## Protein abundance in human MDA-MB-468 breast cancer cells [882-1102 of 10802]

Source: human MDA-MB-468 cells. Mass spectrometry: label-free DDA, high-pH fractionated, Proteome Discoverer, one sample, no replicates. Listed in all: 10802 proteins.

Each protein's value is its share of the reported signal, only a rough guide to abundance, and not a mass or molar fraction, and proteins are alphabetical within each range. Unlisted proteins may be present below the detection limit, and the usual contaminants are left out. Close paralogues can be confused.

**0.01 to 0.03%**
gene	accession	description
ABCD3	P28288	ATP-binding cassette sub-family D member 3
ABCF2	Q9UG63	ATP-binding cassette sub-family F member 2
ACADM	P11310	Medium-chain specific acyl-CoA dehydrogenase, mitochondrial
ACSL1	P33121	Long-chain-fatty-acid--CoA ligase 1
ACTL6A	O96019	Actin-like protein 6A
ADNP	Q9H2P0	Activity-dependent neuroprotector homeobox protein
AFDN	P55196	Afadin
AHSA1	O95433	Activator of 90 kDa heat shock protein ATPase homolog 1
AKAP9	Q99996	A-kinase anchor protein 9
AKR1A1	P14550	Aldo-keto reductase family 1 member A1
ALCAM	Q13740	CD166 antigen
ALDH16A1	Q8IZ83	Aldehyde dehydrogenase family 16 member A1
ALDH2	P05091	Aldehyde dehydrogenase, mitochondrial
ALDH3A2	P51648	Aldehyde dehydrogenase family 3 member A2
ALDH4A1	P30038	Delta-1-pyrroline-5-carboxylate dehydrogenase, mitochondrial
ANLN	Q9NQW6	Anillin
ANP32A	P39687	Acidic leucine-rich nuclear phosphoprotein 32 family member A
ANPEP	P15144	Aminopeptidase N
AP2B1	P63010	AP-2 complex subunit beta
AP2M1	Q96CW1	AP-2 complex subunit mu
AP3B1	O00203	AP-3 complex subunit beta-1
AP3D1	O14617	AP-3 complex subunit delta-1
APRT	P07741	Adenine phosphoribosyltransferase
ARHGAP1	Q07960	Rho GTPase-activating protein 1
ARHGDIB	P52566	Rho GDP-dissociation inhibitor 2
ATP5MG	O75964	ATP synthase F(0) complex subunit g, mitochondrial
ATP5PD	O75947	ATP synthase peripheral stalk subunit d, mitochondrial
ATP6V1C1	P21283	V-type proton ATPase subunit C 1
ATXN2L	Q8WWM7	Ataxin-2-like protein
BAZ1B	Q9UIG0	Tyrosine-protein kinase BAZ1B
BLVRA	P53004	Biliverdin reductase A
BRIX1	Q8TDN6	Ribosome biogenesis protein BRX1 homolog
BROX	Q5VW32	BRO1 domain-containing protein BROX
BTF3	P20290	Transcription factor BTF3
C1QBP	Q07021	Complement component 1 Q subcomponent-binding protein, mitochondrial
CAPZA2	P47755	F-actin-capping protein subunit alpha-2
CARMIL1	Q5VZK9	F-actin-uncapping protein LRRC16A
CCAR1	Q8IX12	Cell division cycle and apoptosis regulator protein 1
CCDC124	Q96CT7	Coiled-coil domain-containing protein 124
CD9	P21926	CD9 antigen
CDC27	P30260	Cell division cycle protein 27 homolog
CDC42	P60953	Cell division control protein 42 homolog
CIAPIN1	Q6FI81	Anamorsin
CKMT1A	P12532	Creatine kinase U-type, mitochondrial
CLCC1	Q96S66	Chloride channel CLIC-like protein 1
CNP	P09543	2',3'-cyclic-nucleotide 3'-phosphodiesterase
COLGALT1	Q8NBJ5	Procollagen galactosyltransferase 1
CORO1C	Q9ULV4	Coronin-1C
COX5B	P10606	Cytochrome c oxidase subunit 5B, mitochondrial
CPNE3	O75131	Copine-3
CPSF7	Q8N684	Cleavage and polyadenylation specificity factor subunit 7
CPT2	P23786	Carnitine O-palmitoyltransferase 2, mitochondrial
CSNK2A1	P68400	Casein kinase II subunit alpha
CTSB	P07858	Cathepsin B
CYB5R1	Q9UHQ9	NADH-cytochrome b5 reductase 1
CYFIP1	Q7L576	Cytoplasmic FMR1-interacting protein 1
DAP3	P51398	Small ribosomal subunit protein mS29
DDT	P30046	D-dopachrome decarboxylase
DDX42	Q86XP3	ATP-dependent RNA helicase DDX42
DDX6	P26196	Probable ATP-dependent RNA helicase DDX6
DECR1	Q16698	2,4-dienoyl-CoA reductase [(3E)-enoyl-CoA-producing], mitochondrial
DHCR7	Q9UBM7	7-dehydrocholesterol reductase
DKC1	O60832	H/ACA ribonucleoprotein complex subunit DKC1
DLST	P36957	Dihydrolipoyllysine-residue succinyltransferase component of 2-oxoglutarate dehydrogenase complex, mitochondrial
DNAJA1	P31689	DnaJ homolog subfamily A member 1
DNAJC7	Q99615	DnaJ homolog subfamily C member 7
DNAJC9	Q8WXX5	DnaJ homolog subfamily C member 9
DNM1L	O00429	Dynamin-1-like protein
DNPEP	Q9ULA0	Aspartyl aminopeptidase
DRG1	Q9Y295	Developmentally-regulated GTP-binding protein 1
DST	Q03001	Dystonin
DTYMK	P23919	Thymidylate kinase
DYNC1LI1	Q9Y6G9	Cytoplasmic dynein 1 light intermediate chain 1
DYNC1LI2	O43237	Cytoplasmic dynein 1 light intermediate chain 2
EIF2S3	P41091	Eukaryotic translation initiation factor 2 subunit 3
EIF3K	Q9UBQ5	Eukaryotic translation initiation factor 3 subunit K
EIF3M	Q7L2H7	Eukaryotic translation initiation factor 3 subunit M
EIF4H	Q15056	Eukaryotic translation initiation factor 4H
ELOC	Q15369	Elongin-C
EPB41L1	Q9H4G0	Band 4.1-like protein 1
EPS8L1	Q8TE68	Epidermal growth factor receptor kinase substrate 8-like protein 1
ESYT1	Q9BSJ8	Extended synaptotagmin-1
FKBP3	Q00688	Peptidyl-prolyl cis-trans isomerase FKBP3
FKBP5	Q13451	Peptidyl-prolyl cis-trans isomerase FKBP5
FKBP8	Q14318	Peptidyl-prolyl cis-trans isomerase FKBP8
FMR1	Q06787	Fragile X messenger ribonucleoprotein 1
GAPVD1	Q14C86	GTPase-activating protein and VPS9 domain-containing protein 1
GCDH	Q92947	Glutaryl-CoA dehydrogenase, mitochondrial
GET3	O43681	ATPase GET3
GIPC1	O14908	PDZ domain-containing protein GIPC1
GLUD1	P00367	Glutamate dehydrogenase 1, mitochondrial
GNB1	P62873	Guanine nucleotide-binding protein G(I)/G(S)/G(T) subunit beta-1
GNB2	P62879	Guanine nucleotide-binding protein G(I)/G(S)/G(T) subunit beta-2
GOLGA3	Q08378	Golgin subfamily A member 3
GOLGA4	Q13439	Golgin subfamily A member 4
GPD2	P43304	Glycerol-3-phosphate dehydrogenase, mitochondrial
GPT2	Q8TD30	Alanine aminotransferase 2
GRB2	P62993	Growth factor receptor-bound protein 2
GSPT1	P15170	Eukaryotic peptide chain release factor GTP-binding subunit ERF3A
GTPBP4	Q9BZE4	GTP-binding protein 4
H2AZ2	Q71UI9	Histone H2A.V
HADH	Q16836	Hydroxyacyl-coenzyme A dehydrogenase, mitochondrial
HDAC2	Q92769	Histone deacetylase 2
HERC4	Q5GLZ8	Probable E3 ubiquitin-protein ligase HERC4
HPRT1	P00492	Hypoxanthine-guanine phosphoribosyltransferase
HTATSF1	O43719	17S U2 SnRNP complex component HTATSF1
ICAM1	P05362	Intercellular adhesion molecule 1
IGF2R	P11717	Cation-independent mannose-6-phosphate receptor
ITGAV	P06756	Integrin alpha-V
ITGB1	P05556	Integrin beta-1
KIAA1217	Q5T5P2	Sickle tail protein homolog
KPNA2	P52292	Importin subunit alpha-1
LAD1	O00515	Ladinin-1
LETM1	O95202	Mitochondrial proton/calcium exchanger protein
LGALS1	P09382	Galectin-1
LUC7L2	Q9Y383	Putative RNA-binding protein Luc7-like 2
LUZP1	Q86V48	Leucine zipper protein 1
MAGOH	P61326	Protein mago nashi homolog
MCTS1	Q9ULC4	Malignant T-cell-amplified sequence 1
MDC1	Q14676	Mediator of DNA damage checkpoint protein 1
ME2	P23368	NAD-dependent malic enzyme, mitochondrial
MECP2	P51608	Methyl-CpG-binding protein 2
MRI1	Q9BV20	Methylthioribose-1-phosphate isomerase
MTOR	P42345	Serine/threonine-protein kinase mTOR
MTPN	P58546	Myotrophin
MYBBP1A	Q9BQG0	Myb-binding protein 1A
NAA10	P41227	N-alpha-acetyltransferase 10
NAGK	Q9UJ70	N-acetyl-D-glucosamine kinase
NAP1L1	P55209	Nucleosome assembly protein 1-like 1
NCBP1	Q09161	Nuclear cap-binding protein subunit 1
NDUFV1	P49821	NADH dehydrogenase [ubiquinone] flavoprotein 1, mitochondrial
NIPSNAP1	Q9BPW8	Protein NipSnap homolog 1
NIT2	Q9NQR4	Omega-amidase NIT2
NKRF	O15226	NF-kappa-B-repressing factor
NLN	Q9BYT8	Neurolysin, mitochondrial
NLRP2	Q9NX02	NACHT, LRR and PYD domains-containing protein 2
NPLOC4	Q8TAT6	Nuclear protein localization protein 4 homolog
NUCB1	Q02818	Nucleobindin-1
NUP214	P35658	Nuclear pore complex protein Nup214
OPA1	O60313	Dynamin-like GTPase OPA1, mitochondrial
PABPN1	Q86U42	Polyadenylate-binding protein 2
PAK2	Q13177	Serine/threonine-protein kinase PAK 2
PDCD11	Q14690	Protein RRP5 homolog
PDHB	P11177	Pyruvate dehydrogenase E1 component subunit beta, mitochondrial
PDS5B	Q9NTI5	Sister chromatid cohesion protein PDS5 homolog B
PEPD	P12955	Xaa-Pro dipeptidase
PGAM5	Q96HS1	Serine/threonine-protein phosphatase PGAM5, mitochondrial
PHF3	Q92576	PHD finger protein 3
PKN2	Q16513	Serine/threonine-protein kinase N2
PKP3	Q9Y446	Plakophilin-3
PLEKHA7	Q6IQ23	Pleckstrin homology domain-containing family A member 7
PLRG1	O43660	Pleiotropic regulator 1
PMPCB	O75439	Mitochondrial-processing peptidase subunit beta
POLR1C	O15160	DNA-directed RNA polymerases I and III subunit RPAC1
POLR2B	P30876	DNA-directed RNA polymerase II subunit RPB2
PPA2	Q9H2U2	Inorganic pyrophosphatase 2, mitochondrial
PPIL1	Q9Y3C6	Peptidyl-prolyl cis-trans isomerase-like 1
PPP1CB	P62140	Serine/threonine-protein phosphatase PP1-beta catalytic subunit
PPP1R13L	Q8WUF5	RelA-associated inhibitor
PPP6R3	Q5H9R7	Serine/threonine-protein phosphatase 6 regulatory subunit 3
PSMA2	P25787	Proteasome subunit alpha type-2
PSMA4	P25789	Proteasome subunit alpha type-4
PSMB3	P49720	Proteasome subunit beta type-3
PSMB7	Q99436	Proteasome subunit beta type-7
PSMB8	P28062	Proteasome subunit beta type-8
PSMD14	O00487	26S proteasome non-ATPase regulatory subunit 14
PSMD7	P51665	26S proteasome non-ATPase regulatory subunit 7
PSME3	P61289	Proteasome activator complex subunit 3
PTEN	P60484	Phosphatidylinositol 3,4,5-trisphosphate 3-phosphatase and dual-specificity protein phosphatase PTEN
PTGFRN	Q9P2B2	Prostaglandin F2 receptor negative regulator
PTPN11	Q06124	Tyrosine-protein phosphatase non-receptor type 11
RAB14	P61106	Ras-related protein Rab-14
RAB1A	P62820	Ras-related protein Rab-1A
RAB3GAP2	Q9H2M9	Rab3 GTPase-activating protein non-catalytic subunit
RAC1	P63000	Ras-related C3 botulinum toxin substrate 1
RAP1GDS1	P52306	Rap1 GTPase-GDP dissociation stimulator 1
RBM25	P49756	RNA-binding protein 25
RECQL	P46063	ATP-dependent DNA helicase Q1
RHOA	P61586	Transforming protein RhoA
RIF1	Q5UIP0	Telomere-associated protein RIF1
RNASEH2A	O75792	Ribonuclease H2 subunit A
RNF20	Q5VTR2	E3 ubiquitin-protein ligase BRE1A
ROCK2	O75116	Rho-associated protein kinase 2
RPA1	P27694	Replication protein A 70 kDa DNA-binding subunit
RPS6KA1	Q15418	Ribosomal protein S6 kinase alpha-1
SART1	O43290	U4/U6.U5 tri-snRNP-associated protein 1
SEC24C	P53992	Protein transport protein Sec24C
SELENBP1	Q13228	Methanethiol oxidase
SFXN1	Q9H9B4	Sideroflexin-1
SNX2	O60749	Sorting nexin-2
SRP14	P37108	Signal recognition particle 14 kDa protein
SRP72	O76094	Signal recognition particle subunit SRP72
SRSF2	Q01130	Serine/arginine-rich splicing factor 2
SSBP1	Q04837	Single-stranded DNA-binding protein, mitochondrial
STEAP4	Q687X5	Metalloreductase STEAP4
SUCLG2	Q96I99	Succinate--CoA ligase [GDP-forming] subunit beta, mitochondrial
SUPT6H	Q7KZ85	Transcription elongation factor SPT6
SYMPK	Q92797	Symplekin
TBCA	O75347	Tubulin-specific chaperone A
TBRG4	Q969Z0	FAST kinase domain-containing protein 4
TFG	Q92734	Protein TFG
TIMM13	Q9Y5L4	Mitochondrial import inner membrane translocase subunit Tim13
TIPRL	O75663	TIP41-like protein
TMED5	Q9Y3A6	Transmembrane emp24 domain-containing protein 5
TNPO3	Q9Y5L0	Transportin-3
TOMM40	O96008	Mitochondrial import receptor subunit TOM40 homolog
TOMM70	O94826	Mitochondrial import receptor subunit TOM70
TOP2A	P11388	DNA topoisomerase 2-alpha
TPD52L1	Q16890	Tumor protein D53
TPM3	P06753	Tropomyosin alpha-3 chain
TRMT10C	Q7L0Y3	tRNA methyltransferase 10 homolog C
TST	Q16762	Thiosulfate sulfurtransferase
TWF1	Q12792	Twinfilin-1
UACA	Q9BZF9	Uveal autoantigen with coiled-coil domains and ankyrin repeats
UBE2K	P61086	Ubiquitin-conjugating enzyme E2 K
UNC45A	Q9H3U1	Protein unc-45 homolog A
USP10	Q14694	Ubiquitin carboxyl-terminal hydrolase 10
VPS26A	O75436	Vacuolar protein sorting-associated protein 26A
XPO7	Q9UIA9	Exportin-7
YAP1	P46937	Transcriptional coactivator YAP1
YWHAG	P61981	14-3-3 protein gamma